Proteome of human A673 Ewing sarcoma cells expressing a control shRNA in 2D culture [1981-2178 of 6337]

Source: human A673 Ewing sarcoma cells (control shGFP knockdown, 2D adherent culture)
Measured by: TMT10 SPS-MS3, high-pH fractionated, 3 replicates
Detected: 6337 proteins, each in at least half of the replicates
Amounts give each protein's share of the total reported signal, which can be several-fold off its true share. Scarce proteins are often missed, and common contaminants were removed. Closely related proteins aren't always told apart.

{"gene name": "PPM1F", "name": "Protein phosphatase 1F", "abundance (ppm)": 97}
{"gene name": "NAXE", "name": "NAD(P)H-hydrate epimerase", "abundance (ppm)": 97}
{"gene name": "PMVK", "name": "Phosphomevalonate kinase", "abundance (ppm)": 97}
{"gene name": "LAMTOR1", "name": "Ragulator complex protein LAMTOR1", "abundance (ppm)": 97}
{"gene name": "RAB39A", "name": "Ras-related protein Rab-39A", "abundance (ppm)": 97}
{"gene name": "P4HA1", "name": "Prolyl 4-hydroxylase subunit alpha-1", "abundance (ppm)": 97}
{"gene name": "KDM2A", "name": "Lysine-specific demethylase 2A", "abundance (ppm)": 97}
{"gene name": "DHPS", "name": "Deoxyhypusine synthase", "abundance (ppm)": 97}
{"gene name": "PDAP1", "name": "28 kDa heat- and acid-stable phosphoprotein", "abundance (ppm)": 97}
{"gene name": "CNNM4", "name": "Metal transporter CNNM4", "abundance (ppm)": 97}
{"gene name": "SCP2", "name": "Sterol carrier protein 2", "abundance (ppm)": 97}
{"gene name": "NRBP1", "name": "Nuclear receptor-binding protein", "abundance (ppm)": 97}
{"gene name": "MGST3", "name": "Glutathione S-transferase 3, mitochondrial", "abundance (ppm)": 96}
{"gene name": "SNX1", "name": "Sorting nexin-1", "abundance (ppm)": 96}
{"gene name": "DAZAP1", "name": "DAZ-associated protein 1", "abundance (ppm)": 96}
{"gene name": "CLTA", "name": "Clathrin light chain A", "abundance (ppm)": 96}
{"gene name": "UGDH", "name": "UDP-glucose 6-dehydrogenase", "abundance (ppm)": 96}
{"gene name": "KYAT3", "name": "Kynurenine--oxoglutarate transaminase 3", "abundance (ppm)": 96}
{"gene name": "VPS33B", "name": "Vacuolar protein sorting-associated protein 33B", "abundance (ppm)": 96}
{"gene name": "FRG1", "name": "Protein FRG1", "abundance (ppm)": 96}
{"gene name": "UBE2M", "name": "NEDD8-conjugating enzyme Ubc12", "abundance (ppm)": 96}
{"gene name": "EFNB1", "name": "Ephrin-B1", "abundance (ppm)": 96}
{"gene name": "ZMYM3", "name": "Zinc finger MYM-type protein 3", "abundance (ppm)": 96}
{"gene name": "ELP2", "name": "Elongator complex protein 2", "abundance (ppm)": 95}
{"gene name": "LSM8", "name": "U6 snRNA-associated Sm-like protein LSm8", "abundance (ppm)": 95}
{"gene name": "POLD3", "name": "DNA polymerase delta subunit 3", "abundance (ppm)": 95}
{"gene name": "CMTR1", "name": "Cap-specific mRNA (nucleoside-2'-O-)-methyltransferase 1", "abundance (ppm)": 95}
{"gene name": "PIK3C3", "name": "Phosphatidylinositol 3-kinase catalytic subunit type 3", "abundance (ppm)": 95}
{"gene name": "ZNG1B", "name": "Zinc-regulated GTPase metalloprotein activator 1B", "abundance (ppm)": 95}
{"gene name": "SUGP2", "name": "SURP and G-patch domain-containing protein 2", "abundance (ppm)": 95}
{"gene name": "TMEM30A", "name": "Cell cycle control protein 50A", "abundance (ppm)": 95}
{"gene name": "ENG", "name": "Endoglin", "abundance (ppm)": 95}
{"gene name": "ODR4", "name": "Protein odr-4 homolog", "abundance (ppm)": 95}
{"gene name": "ERGIC1", "name": "Endoplasmic reticulum-Golgi intermediate compartment protein 1", "abundance (ppm)": 95}
{"gene name": "DENR", "name": "Density-regulated protein", "abundance (ppm)": 94}
{"gene name": "TGFB1", "name": "Transforming growth factor beta-1 proprotein", "abundance (ppm)": 94}
{"gene name": "STX12", "name": "Syntaxin-12", "abundance (ppm)": 94}
{"gene name": "PBDC1", "name": "Protein PBDC1", "abundance (ppm)": 94}
{"gene name": "TMT1A", "name": "Thiol S-methyltransferase TMT1A", "abundance (ppm)": 94}
{"gene name": "SCAF8", "name": "SR-related and CTD-associated factor 8", "abundance (ppm)": 94}
{"gene name": "GNPAT", "name": "Dihydroxyacetone phosphate acyltransferase", "abundance (ppm)": 94}
{"gene name": "HIP1R", "name": "Huntingtin-interacting protein 1-related protein", "abundance (ppm)": 94}
{"gene name": "GORASP2", "name": "Golgi reassembly-stacking protein 2", "abundance (ppm)": 94}
{"gene name": "ZMYM2", "name": "Zinc finger MYM-type protein 2", "abundance (ppm)": 94}
{"gene name": "COG7", "name": "Conserved oligomeric Golgi complex subunit 7", "abundance (ppm)": 94}
{"gene name": "ZMYM4", "name": "Zinc finger MYM-type protein 4", "abundance (ppm)": 94}
{"gene name": "DCAF7", "name": "DDB1- and CUL4-associated factor 7", "abundance (ppm)": 94}
{"gene name": "CLINT1", "name": "Clathrin interactor 1", "abundance (ppm)": 94}
{"gene name": "GNPNAT1", "name": "Glucosamine 6-phosphate N-acetyltransferase", "abundance (ppm)": 93}
{"gene name": "ELOB", "name": "Elongin-B", "abundance (ppm)": 93}
{"gene name": "ACSL4", "name": "Long-chain-fatty-acid--CoA ligase 4", "abundance (ppm)": 93}
{"gene name": "MRPL22", "name": "Large ribosomal subunit protein uL22m", "abundance (ppm)": 93}
{"gene name": "NDUFA5", "name": "NADH dehydrogenase [ubiquinone] 1 alpha subcomplex subunit 5", "abundance (ppm)": 93}
{"gene name": "DIDO1", "name": "Death-inducer obliterator 1", "abundance (ppm)": 93}
{"gene name": "LRRC8A", "name": "Volume-regulated anion channel subunit LRRC8A", "abundance (ppm)": 93}
{"gene name": "SUCLG1", "name": "Succinate--CoA ligase [ADP/GDP-forming] subunit alpha, mitochondrial", "abundance (ppm)": 93}
{"gene name": "SV2A", "name": "Synaptic vesicle glycoprotein 2A", "abundance (ppm)": 92}
{"gene name": "UTP6", "name": "U3 small nucleolar RNA-associated protein 6 homolog", "abundance (ppm)": 92}
{"gene name": "CPT2", "name": "Carnitine O-palmitoyltransferase 2, mitochondrial", "abundance (ppm)": 92}
{"gene name": "OGFOD1", "name": "Prolyl 3-hydroxylase OGFOD1", "abundance (ppm)": 92}
{"gene name": "RRP9", "name": "U3 small nucleolar RNA-interacting protein 2", "abundance (ppm)": 92}
{"gene name": "MRPS17", "name": "Small ribosomal subunit protein uS17m", "abundance (ppm)": 92}
{"gene name": "MYCBP2", "name": "E3 ubiquitin-protein ligase MYCBP2", "abundance (ppm)": 92}
{"gene name": "EMC7", "name": "Endoplasmic reticulum membrane protein complex subunit 7", "abundance (ppm)": 92}
{"gene name": "ARMCX3", "name": "Armadillo repeat-containing X-linked protein 3", "abundance (ppm)": 92}
{"gene name": "TUBB3", "name": "Tubulin beta-3 chain", "abundance (ppm)": 92}
{"gene name": "DIP2B", "name": "Disco-interacting protein 2 homolog B", "abundance (ppm)": 92}
{"gene name": "FARP1", "name": "FERM, ARHGEF and pleckstrin domain-containing protein 1", "abundance (ppm)": 92}
{"gene name": "ORC5", "name": "Origin recognition complex subunit 5", "abundance (ppm)": 91}
{"gene name": "NAA10", "name": "N-alpha-acetyltransferase 10", "abundance (ppm)": 91}
{"gene name": "TTN", "name": "Titin", "abundance (ppm)": 91}
{"gene name": "SCAMP4", "name": "Secretory carrier-associated membrane protein 4", "abundance (ppm)": 91}
{"gene name": "OXSR1", "name": "Serine/threonine-protein kinase OSR1", "abundance (ppm)": 91}
{"gene name": "STRN", "name": "Striatin", "abundance (ppm)": 91}
{"gene name": "STRIP1", "name": "Striatin-interacting protein 1", "abundance (ppm)": 91}
{"gene name": "NOSIP", "name": "Nitric oxide synthase-interacting protein", "abundance (ppm)": 91}
{"gene name": "AAR2", "name": "Protein AAR2 homolog", "abundance (ppm)": 91}
{"gene name": "POLDIP2", "name": "Polymerase delta-interacting protein 2", "abundance (ppm)": 91}
{"gene name": "EFHD2", "name": "EF-hand domain-containing protein D2", "abundance (ppm)": 90}
{"gene name": "DDRGK1", "name": "DDRGK domain-containing protein 1", "abundance (ppm)": 90}
{"gene name": "MARCHF5", "name": "E3 ubiquitin-protein ligase MARCHF5", "abundance (ppm)": 90}
{"gene name": "WDR26", "name": "WD repeat-containing protein 26", "abundance (ppm)": 90}
{"gene name": "TMEM33", "name": "Transmembrane protein 33", "abundance (ppm)": 90}
{"gene name": "MLH1", "name": "DNA mismatch repair protein Mlh1", "abundance (ppm)": 90}
{"gene name": "GRHPR", "name": "Glyoxylate reductase/hydroxypyruvate reductase", "abundance (ppm)": 89}
{"gene name": "PCNP", "name": "PEST proteolytic signal-containing nuclear protein", "abundance (ppm)": 89}
{"gene name": "GOLM1", "name": "Golgi membrane protein 1", "abundance (ppm)": 89}
{"gene name": "SLC12A4", "name": "Solute carrier family 12 member 4", "abundance (ppm)": 89}
{"gene name": "MTMR6", "name": "Phosphatidylinositol-3,5-bisphosphate 3-phosphatase MTMR6", "abundance (ppm)": 89}
{"gene name": "RPS15", "name": "Small ribosomal subunit protein uS19", "abundance (ppm)": 89}
{"gene name": "PDXDC1", "name": "Pyridoxal-dependent decarboxylase domain-containing protein 1", "abundance (ppm)": 89}
{"gene name": "GET4", "name": "Golgi to ER traffic protein 4 homolog", "abundance (ppm)": 89}
{"gene name": "SLC12A2", "name": "Solute carrier family 12 member 2", "abundance (ppm)": 89}
{"gene name": "EPHB4", "name": "Ephrin type-B receptor 4", "abundance (ppm)": 89}
{"gene name": "SCYL1", "name": "N-terminal kinase-like protein", "abundance (ppm)": 89}
{"gene name": "PWP1", "name": "Periodic tryptophan protein 1 homolog", "abundance (ppm)": 89}
{"gene name": "OSTC", "name": "Oligosaccharyltransferase complex subunit OSTC", "abundance (ppm)": 89}
{"gene name": "AKAP1", "name": "A-kinase anchor protein 1, mitochondrial", "abundance (ppm)": 89}
{"gene name": "PLBD2", "name": "Putative phospholipase B-like 2", "abundance (ppm)": 89}
{"gene name": "FTO", "name": "Alpha-ketoglutarate-dependent dioxygenase FTO", "abundance (ppm)": 89}
{"gene name": "STXBP2", "name": "Syntaxin-binding protein 2", "abundance (ppm)": 88}
{"gene name": "PAFAH1B3", "name": "Platelet-activating factor acetylhydrolase IB subunit alpha1", "abundance (ppm)": 88}
{"gene name": "APOOL", "name": "MICOS complex subunit MIC27", "abundance (ppm)": 88}
{"gene name": "NT5DC3", "name": "5'-nucleotidase domain-containing protein 3", "abundance (ppm)": 88}
{"gene name": "SLC25A22", "name": "Mitochondrial glutamate carrier 1", "abundance (ppm)": 88}
{"gene name": "SMARCB1", "name": "SWI/SNF-related matrix-associated actin-dependent regulator of chromatin subfamily B member 1", "abundance (ppm)": 88}
{"gene name": "FXR2", "name": "RNA-binding protein FXR2", "abundance (ppm)": 88}
{"gene name": "CDC40", "name": "Pre-mRNA-processing factor 17", "abundance (ppm)": 88}
{"gene name": "TOMM34", "name": "Mitochondrial import receptor subunit TOM34", "abundance (ppm)": 88}
{"gene name": "SYNPR", "name": "Synaptoporin", "abundance (ppm)": 88}
{"gene name": "BCCIP", "name": "BRCA2 and CDKN1A-interacting protein", "abundance (ppm)": 88}
{"gene name": "EXOC2", "name": "Exocyst complex component 2", "abundance (ppm)": 88}
{"gene name": "ABRACL", "name": "Costars family protein ABRACL", "abundance (ppm)": 88}
{"gene name": "ARMC1", "name": "Armadillo repeat-containing protein 1", "abundance (ppm)": 87}
{"gene name": "SEC16A", "name": "Protein transport protein Sec16A", "abundance (ppm)": 87}
{"gene name": "NECTIN2", "name": "Nectin-2", "abundance (ppm)": 87}
{"gene name": "CHEK1", "name": "Serine/threonine-protein kinase Chk1", "abundance (ppm)": 87}
{"gene name": "TMT1B", "name": "Thiol S-methyltransferase TMT1B", "abundance (ppm)": 87}
{"gene name": "H3C15", "name": "Histone H3.2", "abundance (ppm)": 87}
{"gene name": "PAFAH1B2", "name": "Platelet-activating factor acetylhydrolase IB subunit alpha2", "abundance (ppm)": 87}
{"gene name": "TXNDC12", "name": "Thioredoxin domain-containing protein 12", "abundance (ppm)": 87}
{"gene name": "RBM8A", "name": "RNA-binding protein 8A", "abundance (ppm)": 87}
{"gene name": "NDUFAB1", "name": "Acyl carrier protein, mitochondrial", "abundance (ppm)": 87}
{"gene name": "RALB", "name": "Ras-related protein Ral-B", "abundance (ppm)": 87}
{"gene name": "MED23", "name": "Mediator of RNA polymerase II transcription subunit 23", "abundance (ppm)": 87}
{"gene name": "UCHL3", "name": "Ubiquitin carboxyl-terminal hydrolase isozyme L3", "abundance (ppm)": 87}
{"gene name": "ADAM9", "name": "Disintegrin and metalloproteinase domain-containing protein 9", "abundance (ppm)": 87}
{"gene name": "CHD1L", "name": "Chromodomain-helicase-DNA-binding protein 1-like", "abundance (ppm)": 87}
{"gene name": "NCOA5", "name": "Nuclear receptor coactivator 5", "abundance (ppm)": 86}
{"gene name": "THUMPD1", "name": "THUMP domain-containing protein 1", "abundance (ppm)": 86}
{"gene name": "EDF1", "name": "Endothelial differentiation-related factor 1", "abundance (ppm)": 86}
{"gene name": "RAB12", "name": "Ras-related protein Rab-12", "abundance (ppm)": 86}
{"gene name": "SEC61B", "name": "Protein transport protein Sec61 subunit beta", "abundance (ppm)": 86}
{"gene name": "SARM1", "name": "NAD(+) hydrolase SARM1", "abundance (ppm)": 86}
{"gene name": "NUCKS1", "name": "Nuclear ubiquitous casein and cyclin-dependent kinase substrate 1", "abundance (ppm)": 86}
{"gene name": "UPF2", "name": "Regulator of nonsense transcripts 2", "abundance (ppm)": 86}
{"gene name": "SBNO1", "name": "Protein strawberry notch homolog 1", "abundance (ppm)": 86}
{"gene name": "ILKAP", "name": "Integrin-linked kinase-associated serine/threonine phosphatase 2C", "abundance (ppm)": 86}
{"gene name": "AIP", "name": "AH receptor-interacting protein", "abundance (ppm)": 86}
{"gene name": "NR2F2", "name": "COUP transcription factor 2", "abundance (ppm)": 86}
{"gene name": "SSR1", "name": "Translocon-associated protein subunit alpha", "abundance (ppm)": 86}
{"gene name": "TUBB2A", "name": "Tubulin beta-2A chain", "abundance (ppm)": 86}
{"gene name": "NPTN", "name": "Neuroplastin", "abundance (ppm)": 86}
{"gene name": "SDHB", "name": "Succinate dehydrogenase [ubiquinone] iron-sulfur subunit, mitochondrial", "abundance (ppm)": 85}
{"gene name": "PPM1A", "name": "Protein phosphatase 1A", "abundance (ppm)": 85}
{"gene name": "ARL3", "name": "ADP-ribosylation factor-like protein 3", "abundance (ppm)": 85}
{"gene name": "SYPL1", "name": "Synaptophysin-like protein 1", "abundance (ppm)": 85}
{"gene name": "TMCO1", "name": "Calcium load-activated calcium channel", "abundance (ppm)": 85}
{"gene name": "FLRT2", "name": "Leucine-rich repeat transmembrane protein FLRT2", "abundance (ppm)": 85}
{"gene name": "VPS4B", "name": "Vacuolar protein sorting-associated protein 4B", "abundance (ppm)": 85}
{"gene name": "ANKFY1", "name": "Rabankyrin-5", "abundance (ppm)": 85}
{"gene name": "H2BC14", "name": "Histone H2B type 1-M", "abundance (ppm)": 85}
{"gene name": "CRIP2", "name": "Cysteine-rich protein 2", "abundance (ppm)": 85}
{"gene name": "GABPA", "name": "GA-binding protein alpha chain", "abundance (ppm)": 85}
{"gene name": "SCAMP2", "name": "Secretory carrier-associated membrane protein 2", "abundance (ppm)": 84}
{"gene name": "PDCD10", "name": "Programmed cell death protein 10", "abundance (ppm)": 84}
{"gene name": "ATP5PF", "name": "ATP synthase peripheral stalk subunit F6, mitochondrial", "abundance (ppm)": 84}
{"gene name": "TMEM201", "name": "Transmembrane protein 201", "abundance (ppm)": 84}
{"gene name": "FAR1", "name": "Fatty acyl-CoA reductase 1", "abundance (ppm)": 84}
{"gene name": "NMD3", "name": "60S ribosomal export protein NMD3", "abundance (ppm)": 84}
{"gene name": "MRPS9", "name": "Small ribosomal subunit protein uS9m", "abundance (ppm)": 84}
{"gene name": "TRNT1", "name": "CCA tRNA nucleotidyltransferase 1, mitochondrial", "abundance (ppm)": 84}
{"gene name": "TBC1D5", "name": "TBC1 domain family member 5", "abundance (ppm)": 84}
{"gene name": "RCOR1", "name": "REST corepressor 1", "abundance (ppm)": 84}
{"gene name": "PPP2CA", "name": "Serine/threonine-protein phosphatase 2A catalytic subunit alpha isoform", "abundance (ppm)": 84}
{"gene name": "PHF2", "name": "Lysine-specific demethylase PHF2", "abundance (ppm)": 84}
{"gene name": "SEL1L", "name": "Protein sel-1 homolog 1", "abundance (ppm)": 84}
{"gene name": "NDUFB6", "name": "NADH dehydrogenase [ubiquinone] 1 beta subcomplex subunit 6", "abundance (ppm)": 83}
{"gene name": "MYO9B", "name": "Unconventional myosin-IXb", "abundance (ppm)": 83}
{"gene name": "U2AF1", "name": "Splicing factor U2AF 35 kDa subunit", "abundance (ppm)": 83}
{"gene name": "NUDT11", "name": "Diphosphoinositol polyphosphate phosphohydrolase 3-beta", "abundance (ppm)": 83}
{"gene name": "RBMX2", "name": "RNA-binding motif protein, X-linked 2", "abundance (ppm)": 83}
{"gene name": "NT5DC2", "name": "5'-nucleotidase domain-containing protein 2", "abundance (ppm)": 83}
{"gene name": "MTPN", "name": "Myotrophin", "abundance (ppm)": 83}
{"gene name": "RETSAT", "name": "All-trans-retinol 13,14-reductase", "abundance (ppm)": 83}
{"gene name": "TPM3", "name": "Tropomyosin alpha-3 chain", "abundance (ppm)": 83}
{"gene name": "NUCB1", "name": "Nucleobindin-1", "abundance (ppm)": 83}
{"gene name": "SEC24D", "name": "Protein transport protein Sec24D", "abundance (ppm)": 83}
{"gene name": "RHOT1", "name": "Mitochondrial Rho GTPase 1", "abundance (ppm)": 83}
{"gene name": "SLC19A1", "name": "Reduced folate transporter", "abundance (ppm)": 83}
{"gene name": "SRI", "name": "Sorcin", "abundance (ppm)": 83}
{"gene name": "TMSB4X", "name": "Thymosin beta-4", "abundance (ppm)": 83}
{"gene name": "MAK16", "name": "Protein MAK16 homolog", "abundance (ppm)": 83}
{"gene name": "IWS1", "name": "Protein IWS1 homolog", "abundance (ppm)": 83}
{"gene name": "FUBP3", "name": "Far upstream element-binding protein 3", "abundance (ppm)": 83}
{"gene name": "ZC3HAV1", "name": "Zinc finger CCCH-type antiviral protein 1", "abundance (ppm)": 83}
{"gene name": "RAB9A", "name": "Ras-related protein Rab-9A", "abundance (ppm)": 83}
{"gene name": "RAD21", "name": "Double-strand-break repair protein rad21 homolog", "abundance (ppm)": 83}
{"gene name": "SNX27", "name": "Sorting nexin-27", "abundance (ppm)": 83}
{"gene name": "DDX51", "name": "ATP-dependent RNA helicase DDX51", "abundance (ppm)": 82}
{"gene name": "MRPS10", "name": "Small ribosomal subunit protein uS10m", "abundance (ppm)": 82}
{"gene name": "FAM50A", "name": "Protein FAM50A", "abundance (ppm)": 82}
{"gene name": "UBE2S", "name": "Ubiquitin-conjugating enzyme E2 S", "abundance (ppm)": 82}
{"gene name": "VPS45", "name": "Vacuolar protein sorting-associated protein 45", "abundance (ppm)": 82}
{"gene name": "POLD2", "name": "DNA polymerase delta subunit 2", "abundance (ppm)": 82}
{"gene name": "PPP1R7", "name": "Protein phosphatase 1 regulatory subunit 7", "abundance (ppm)": 82}
{"gene name": "PTMS", "name": "Parathymosin", "abundance (ppm)": 82}
{"gene name": "GYS1", "name": "Glycogen [starch] synthase, muscle", "abundance (ppm)": 82}